sek0027 (SLH domain-containing protein), Synechococcus elongatus

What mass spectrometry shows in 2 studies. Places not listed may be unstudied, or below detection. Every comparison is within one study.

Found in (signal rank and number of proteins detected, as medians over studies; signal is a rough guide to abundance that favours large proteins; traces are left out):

- cultured cells	no. 220 of 1200 (1 study)

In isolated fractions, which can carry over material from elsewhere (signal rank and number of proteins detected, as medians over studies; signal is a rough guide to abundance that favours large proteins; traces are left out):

- cultured cells, thylakoid membranes	no. 71 of 580 (1 study)

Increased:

- SeOmp85 RGY-to-AAA mutant vs vector-only control, in Synechococcus elongatus PCC 7942 cells grown in BG11 medium: 1.8x (n=3)